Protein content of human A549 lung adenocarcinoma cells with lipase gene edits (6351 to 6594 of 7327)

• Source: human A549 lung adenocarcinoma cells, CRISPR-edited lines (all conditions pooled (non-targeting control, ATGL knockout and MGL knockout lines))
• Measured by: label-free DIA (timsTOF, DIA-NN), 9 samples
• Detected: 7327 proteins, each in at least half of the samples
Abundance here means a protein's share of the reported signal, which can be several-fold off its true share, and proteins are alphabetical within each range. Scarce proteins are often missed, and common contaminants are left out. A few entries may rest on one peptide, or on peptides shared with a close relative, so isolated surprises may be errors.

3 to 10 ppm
Protein ABHD15 (ABHD15) [Q6UXT9]; Monoacylglycerol lipase ABHD2 (ABHD2) [P08910]; Peroxisomal acyl-coenzyme A oxidase 3 (ACOX3) [O15254]; Actin-related protein 8 (ACTR8) [Q9H981]; tRNA-specific adenosine deaminase 1 (ADAT1) [Q9BUB4]; tRNA-specific adenosine deaminase 2 (ADAT2) [Q7Z6V5]; Adenylosuccinate synthetase isozyme 1 (ADSS1) [Q8N142]; Transcription factor Gibbin (AHDC1) [Q5TGY3]; Adenylate kinase isoenzyme 5 (AK5) [Q9Y6K8]; A-kinase anchor protein 11 (AKAP11) [Q9UKA4]; DNA oxidative demethylase ALKBH2 (ALKBH2) [Q6NS38]; Alpha-ketoglutarate-dependent dioxygenase alkB homolog 4 (ALKBH4) [Q9NXW9]; Alpha-methylacyl-CoA racemase (AMACR) [Q9UHK6]; Angiomotin-like protein 2 (AMOTL2) [Q9Y2J4]; Ankyrin repeat domain-containing protein 13A (ANKRD13A) [Q8IZ07]; Ankyrin repeat and SAM domain-containing protein 1A (ANKS1A) [Q92625]; Arylsulfatase B (ARSB) [P15848]; Protein ARV1 (ARV1) [Q9H2C2]; Cyclic AMP-dependent transcription factor ATF-2 (ATF2) [P15336]; Phospholipid-transporting ATPase IH (ATP11A) [P98196]; Protein BANP (BANP) [Q8N9N5]; BBSome complex member BBS4 (BBS4) [Q96RK4]; BEN domain-containing protein 3 (BEND3) [Q5T5X7]; BRD4-interacting chromatin-remodeling complex-associated protein (BICRA) [Q9NZM4].
Baculoviral IAP repeat-containing protein 5 (BIRC5) [O15392]; BCL2/adenovirus E1B 19 kDa protein-interacting protein 3-like (BNIP3L) [O60238]; Breast cancer metastasis-suppressor 1 (BRMS1) [Q9HCU9]; Peregrin (BRPF1) [P55201]; Uncharacterized protein C15orf39 (C15orf39) [Q6ZRI6]; Mitochondrial protein C2orf69 (C2orf69) [Q8N8R5]; Uncharacterized protein C2orf72 (C2orf72) [A6NCS6]; UPF0538 protein C2orf76 (C2orf76) [Q3KRA6]; Cell adhesion molecule 1 (CADM1) [Q9BY67]; E3 ubiquitin-protein ligase CBL-B (CBLB) [Q13191]; Chromobox protein homolog 2 (CBX2) [Q14781]; Coiled-coil domain-containing protein 77 (CCDC77) [Q9BR77]; Coiled-coil domain-containing protein 85C (CCDC85C) [A6NKD9]; Cerebral cavernous malformations 2 protein (CCM2) [Q9BSQ5]; Cyclin-D1-binding protein 1 (CCNDBP1) [O95273]; Cell division cycle-associated 7-like protein (CDCA7L) [Q96GN5]; Centromere protein M (CENPM) [Q9NSP4]; Centromere protein U (CENPU) [Q71F23]; Centrosome-associated protein 350 (CEP350) [Q5VT06]; Ceramide synthase 6 (CERS6) [Q6ZMG9]; Carbohydrate sulfotransferase 7 (CHST7) [Q9NS84]; Protein CLEC16A (CLEC16A) [Q2KHT3]; Battenin (CLN3) [Q13286]; Claspin (CLSPN) [Q9HAW4].
Cytochrome c oxidase assembly factor 4 homolog, mitochondrial (COA4) [Q9NYJ1]; Copine-7 (CPNE7) [Q9UBL6]; Death domain-containing protein CRADD (CRADD) [P78560]; Cryptochrome-2 (CRY2) [Q49AN0]; Ketimine reductase mu-crystallin (CRYM) [Q14894]; Centrosome and spindle pole-associated protein 1 (CSPP1) [Q1MSJ5]; Ubiquitin carboxyl-terminal hydrolase CYLD (CYLD) [Q9NQC7]; DDB1- and CUL4-associated factor 6 (DCAF6) [Q58WW2]; Serine/threonine-protein kinase DCLK2 (DCLK2) [Q8N568]; Probable ATP-dependent RNA helicase DDX60 (DDX60) [Q8IY21]; Deoxynucleotidyltransferase terminal-interacting protein 1 (DNTTIP1) [Q9H147]; Protein DOP1B (DOP1B) [Q9Y3R5]; Dual serine/threonine and tyrosine protein kinase (DSTYK) [Q6XUX3]; Dystrobrevin beta (DTNB/DTNA) [O60941]; Dynein light chain 2, cytoplasmic (DYNLL2) [Q96FJ2]; Ephrin-A5 (EFNA5) [P52803]; Epidermal growth factor-like protein 7 (EGFL7) [Q9UHF1]; ETS-related transcription factor Elf-2 (ELF2) [Q15723]; ETS domain-containing protein Elk-1 (ELK1) [P19419]; Engulfment and cell motility protein 1 (ELMO1) [Q92556]; Enhancer of polycomb homolog 1 (EPC1) [Q9H2F5]; Enhancer of polycomb homolog 2 (EPC2) [Q52LR7]; Glutamate-rich protein 1 (ERICH1) [Q86X53]; Ethanolamine kinase 1 (ETNK1) [Q9HBU6].
Protein FAM76A (FAM76A) [Q8TAV0]; Putative protein N-methyltransferase FAM86B2 (FAM86B2/FAM86B1/EEF2KMT) [P0C5J1]; FERM, ARHGEF and pleckstrin domain-containing protein 2 (FARP2) [O94887]; Probable fibrosin-1 (FBRS) [Q9HAH7]; Fibrosin-1-like protein (FBRSL1) [Q9HCM7]; Forkhead box protein J3 (FOXJ3) [Q9UPW0]; Gamma-aminobutyric acid receptor-associated protein-like 2 (GABARAPL2) [P60520]; Polypeptide N-acetylgalactosaminyltransferase 5 (GALNT5) [Q7Z7M9]; GATA zinc finger domain-containing protein 1 (GATAD1) [Q8WUU5]; GON-4-like protein (GON4L) [Q3T8J9]; GDNF-inducible zinc finger protein 1 (GZF1) [Q9H116]; Host cell factor 2 (HCFC2) [Q9Y5Z7]; 3'-5' exoribonuclease HELZ2 (HELZ2) [Q9BYK8]; HIG1 domain family member 2A, mitochondrial (HIGD2A) [Q9BW72]; Protein HIRA (HIRA) [P54198]; Homer protein homolog 3 (HOMER3) [Q9NSC5]; Hydroxylysine kinase (HYKK) [A2RU49]; Intraflagellar transport protein 122 homolog (IFT122) [Q9HBG6]; Integral membrane protein 2C (ITM2C) [Q9NQX7]; Protein Jade-1 (JADE1) [Q6IE81]; Histone acetyltransferase KAT2A (KAT2A) [Q92830]; KATNB1-like protein 1 (KATNBL1) [Q9H079]; Voltage-gated potassium channel subunit beta-2 (KCNAB2) [Q13303]; BTB/POZ domain-containing protein KCTD12 (KCTD12) [Q96CX2].
BTB/POZ domain-containing protein KCTD3 (KCTD3) [Q9Y597]; Lysine-specific histone demethylase 2 (KDM1B) [Q8NB78]; Kinesin-like protein KIF3C (KIF3C) [O14782]; Kelch domain-containing protein 7A (KLHDC7A) [Q5VTJ3]; Kelch-like protein 42 (KLHL42) [Q9P2K6]; Lethal(3)malignant brain tumor-like protein 2 (L3MBTL2) [Q969R5]; Laminin subunit beta-3 (LAMB3) [Q13751]; G-protein coupled receptor-associated protein LMBRD2 (LMBRD2) [Q68DH5]; Leucine-rich repeat and calponin homology domain-containing protein 4 (LRCH4) [O75427]; Low-density lipoprotein receptor-related protein 5 (LRP5) [O75197]; Leucine-rich repeat-containing protein 1 (LRRC1) [Q9BTT6]; Leucine-rich repeat-containing protein 14 (LRRC14) [Q15048]; Leucine-zipper-like transcriptional regulator 1 (LZTR1) [Q8N653]; MAD2L1-binding protein (MAD2L1BP) [Q15013]; Transcription factor MafK (MAFK) [O60675]; Mitogen-activated protein kinase kinase kinase kinase 2 (MAP4K2) [Q12851]; E3 ubiquitin-protein ligase MARCHF7 (MARCHF7) [Q9H992]; Meiosis regulator and mRNA stability factor 1 (MARF1) [Q9Y4F3]; Matrilin-2 (MATN2) [O00339]; DNA helicase MCM8 (MCM8) [Q9UJA3]; MAPK regulated corepressor interacting protein 2 (MCRIP2) [Q9BUT9]; Mediator of RNA polymerase II transcription subunit 10 (MED10) [Q9BTT4]; Mediator of RNA polymerase II transcription subunit 21 (MED21) [Q13503]; Mediator of RNA polymerase II transcription subunit 7 (MED7) [O43513].
Cyanocobalamin reductase / alkylcobalamin dealkylase (MMACHC) [Q9Y4U1]; Meiotic nuclear division protein 1 homolog (MND1) [Q9BWT6]; Mpv17-like protein 2 (MPV17L2) [Q567V2]; Large ribosomal subunit protein mL42 (MRPL42) [Q9Y6G3]; Phosphatidylinositol-3,5-bisphosphate 3-phosphatase MTMR14 (MTMR14) [Q8NCE2]; N-alpha-acetyltransferase 38, NatC auxiliary subunit (NAA38) [Q9BRA0]; Nuclear prelamin A recognition factor (NARF) [Q9UHQ1]; NCK-interacting protein with SH3 domain (NCKIPSD) [Q9NZQ3]; Nuclear receptor coactivator 4 (NCOA4) [Q13772]; NADPH-dependent diflavin oxidoreductase 1 (NDOR1) [Q9UHB4]; NF-kappa-B inhibitor epsilon (NFKBIE) [O00221]; Nidogen-1 (NID1) [P14543]; Neurogenic locus notch homolog protein 3 (NOTCH3) [Q9UM47]; Nuclear exosome regulator NRDE2 (NRDE2) [Q9H7Z3]; Nurim (NRM) [Q8IXM6]; Histone-lysine N-methyltransferase, H3 lysine-36 specific (NSD1) [Q96L73]; Outer dense fiber protein 2 (ODF2) [Q5BJF6]; Oxysterol-binding protein-related protein 1 (OSBPL1A) [Q9BXW6]; Phosphofurin acidic cluster sorting protein 2 (PACS2) [Q86VP3]; PAN2-PAN3 deadenylation complex subunit PAN3 (PAN3) [Q58A45]; Protein mono-ADP-ribosyltransferase PARP9 (PARP9) [Q8IXQ6]; Probable proline--tRNA ligase, mitochondrial (PARS2) [Q7L3T8]; Phenazine biosynthesis-like domain-containing protein (PBLD) [P30039]; Protein-L-isoaspartate O-methyltransferase domain-containing protein 1 (PCMTD1) [Q96MG8].
3',5'-cyclic-AMP phosphodiesterase 4B (PDE4B) [Q07343]; Myomegalin (PDE4DIP) [Q5VU43]; Protein PET100 homolog, mitochondrial (PET100) [P0DJ07]; PHD finger protein 21A (PHF21A) [Q96BD5]; Pleckstrin homology-like domain family B member 1 (PHLDB1) [Q86UU1]; PH domain leucine-rich repeat-containing protein phosphatase 2 (PHLPP2) [Q6ZVD8]; E3 SUMO-protein ligase PIAS1 (PIAS1) [O75925]; Phosphatidylserine decarboxylase proenzyme, mitochondrial (PISD) [Q9UG56]; 1-phosphatidylinositol 4,5-bisphosphate phosphodiesterase gamma-2 (PLCG2) [P16885]; Polyamine-modulated factor 1 (PMF1) [Q6P1K2]; Putative postmeiotic segregation increased 2-like protein 11 (PMS2P11) [Q13670]; Protein O-linked-mannose beta-1,2-N-acetylglucosaminyltransferase 1 (POMGNT1) [Q8WZA1]; Pre-mRNA-splicing factor 18 (PRPF18) [Q99633]; Peptidyl-tRNA hydrolase (PTRH1) [Q86Y79]; 6-pyruvoyl tetrahydrobiopterin synthase (PTS) [Q03393]; Ras-related protein Rab-30 (RAB30) [Q15771]; Ribonucleoprotein PTB-binding 2 (RAVER2) [Q9HCJ3]; Retinoblastoma-like protein 2 (RBL2) [Q08999]; RNA-binding protein 41 (RBM41) [Q96IZ5]; Inactive rhomboid protein 2 (RHBDF2) [Q6PJF5]; Guanine nucleotide exchange factor subunit RIC1 (RIC1) [Q4ADV7]; Regulator of microtubule dynamics protein 2 (RMDN2) [Q96LZ7]; RecQ-mediated genome instability protein 1 (RMI1) [Q9H9A7]; Required for meiotic nuclear division protein 1 homolog (RMND1) [Q9NWS8].
E3 ubiquitin-protein ligase RNF149 (RNF149) [Q8NC42]; E3 ubiquitin-protein ligase RING2 (RNF2) [Q99496]; RUN and FYVE domain-containing protein 2 (RUFY2) [Q8WXA3]; RUN domain-containing protein 1 (RUNDC1) [Q96C34]; AP-4 complex accessory subunit RUSC2 (RUSC2) [Q8N2Y8]; SANT and BTB domain regulator of class switch recombination (SANBR) [Q6NSI8]; S phase cyclin A-associated protein in the endoplasmic reticulum (SCAPER) [Q9BY12]; Succinate dehydrogenase cytochrome b560 subunit, mitochondrial (SDHC) [Q99643]; Semaphorin-4C (SEMA4C) [Q9C0C4]; SH3 domain-binding protein 5-like (SH3BP5L) [Q7L8J4]; SH2 domain-containing adapter protein B (SHB) [Q15464]; SIN3-HDAC complex-associated factor (SINHCAF) [Q9NP50]; SKA complex subunit 1 (SKA1) [Q96BD8]; S-phase kinase-associated protein 2 (SKP2) [Q13309]; Sodium-dependent phosphate transporter 2 (SLC20A2) [Q08357]; Organic cation/carnitine transporter 2 (SLC22A5) [O76082]; Solute carrier family 25 member 35 (SLC25A35) [Q3KQZ1]; E3 ubiquitin-protein ligase SMURF2 (SMURF2) [Q9HAU4]; Spermatogenesis-associated protein 33 (SPATA33) [Q96N06]; Spindle and centriole-associated protein 1 (SPICE1) [Q8N0Z3]; Spectrin beta chain, non-erythrocytic 2 (SPTBN2) [O15020]; Lactosylceramide alpha-2,3-sialyltransferase (ST3GAL5) [Q9UNP4]; Extracellular sulfatase Sulf-2 (SULF2) [Q8IWU5]; Histone-lysine N-methyltransferase SUV39H1 (SUV39H1) [O43463].
Syncoilin (SYNC) [Q9H7C4]; Synaptotagmin-1 (SYT1) [P21579]; Transcriptional adapter 3 (TADA3) [O75528]; TATA box-binding protein-associated factor RNA polymerase I subunit B (TAF1B) [Q53T94]; TAF5-like RNA polymerase II p300/CBP-associated factor-associated factor 65 kDa subunit 5L (TAF5L) [O75529]; Threonine--tRNA ligase 2, cytoplasmic (TARS3) [A2RTX5]; TBC1 domain family member 7 (TBC1D7) [Q9P0N9]; Tubulin-specific chaperone cofactor E-like protein (TBCEL) [Q5QJ74]; Transcription elongation factor, mitochondrial (TEFM) [Q96QE5]; Transcription factor AP-4 (TFAP4) [Q01664]; Transforming growth factor-beta receptor-associated protein 1 (TGFBRAP1) [Q8WUH2]; Trimethylguanosine synthase (TGS1) [Q96RS0]; Peroxynitrite isomerase THAP4 (THAP4) [Q8WY91]; Transmembrane protein 128 (TMEM128) [Q5BJH2]; Transmembrane protein 131 (TMEM131) [Q92545]; Transmembrane protein 14C (TMEM14C) [Q9P0S9]; Transmembrane protein 181 (TMEM181) [Q9P2C4]; Transmembrane protein 41A (TMEM41A) [Q96HV5]; Taperin (TPRN) [Q4KMQ1]; E3 ubiquitin-protein ligase TRAF7 (TRAF7) [Q6Q0C0]; Tripartite motif-containing protein 14 (TRIM14) [Q14142]; E3 ubiquitin-protein ligase TRIM68 (TRIM68) [Q6AZZ1]; tRNA:m(4)X modification enzyme TRM13 homolog (TRMT13) [Q9NUP7]; Mitochondrial tRNA-specific 2-thiouridylase 1 (TRMU) [O75648].
Tetratricopeptide repeat protein 39C (TTC39C) [Q8N584]; Tetratricopeptide repeat protein 9C (TTC9C) [Q8N5M4]; UDP-N-acetylhexosamine pyrophosphorylase-like protein 1 (UAP1L1) [Q3KQV9]; RING finger protein 37 (UBOX5) [O94941]; Ubiquitin domain-containing protein 1 (UBTD1) [Q9HAC8]; Protein unc-13 homolog B (UNC13B) [O14795]; Ubiquinol-cytochrome c reductase complex assembly factor 5 (UQCC5) [Q8WVI0]; Ubiquitin carboxyl-terminal hydrolase 46 (USP46) [P62068]; Intermembrane lipid transfer protein VPS13B (VPS13B) [Q7Z7G8]; Intermembrane lipid transfer protein VPS13D (VPS13D) [Q5THJ4]; Vesicle transport through interaction with t-SNAREs homolog 1A (VTI1A) [Q96AJ9]; WASH complex subunit 2A (WASHC2A) [Q641Q2]; WD repeat and coiled-coil-containing protein (WDCP) [Q9H6R7]; WD repeat-containing protein 20 (WDR20) [Q8TBZ3]; GATOR2 complex protein WDR59 (WDR59) [Q6PJI9]; X antigen family member 1 (XAGE1A) [Q9HD64]; DNA repair protein complementing XP-A cells (XPA) [P23025]; Protein YAE1 homolog (YAE1) [Q9NRH1]; YY1-associated factor 2 (YAF2) [Q8IY57]; Zinc finger CCHC domain-containing protein 9 (ZCCHC9) [Q8N567]; Palmitoyltransferase ZDHHC6 (ZDHHC6) [Q9H6R6]; Zinc finger E-box-binding homeobox 1 (ZEB1) [P37275]; Zinc fingers and homeoboxes protein 1 (ZHX1) [Q9UKY1]; Zinc fingers and homeoboxes protein 1, isoform 2 (ZHX1-C8orf76/C8orf76) [Q96EF9].
Zinc finger protein 277 (ZNF277) [Q9NRM2]; Putative zinc finger protein 286B (ZNF286B) [P0CG31]; Zinc finger protein 629 (ZNF629) [Q9UEG4]; Zinc finger protein 800 (ZNF800) [Q2TB10].